## Canis lupus NDUFA5, Uncharacterized protein

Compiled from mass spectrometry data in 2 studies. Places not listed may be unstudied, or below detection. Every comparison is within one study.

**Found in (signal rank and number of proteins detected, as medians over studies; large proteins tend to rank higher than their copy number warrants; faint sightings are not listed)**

  endothelial colony-forming cells: #1800 of 7200 (1 study)

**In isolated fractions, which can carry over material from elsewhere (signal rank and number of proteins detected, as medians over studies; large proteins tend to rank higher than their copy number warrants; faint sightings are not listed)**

  cecum, mucus: #630 of 2700 (1 study)
  duodenum, mucus: #720 of 3300 (1 study)
  proximal colon, mucus: #730 of 3200 (1 study)
  ileum, mucus: #770 of 3100 (1 study)
  distal colon, mucus: #830 of 3600 (1 study)
  jejunum, mucus: #820 of 3500 (1 study)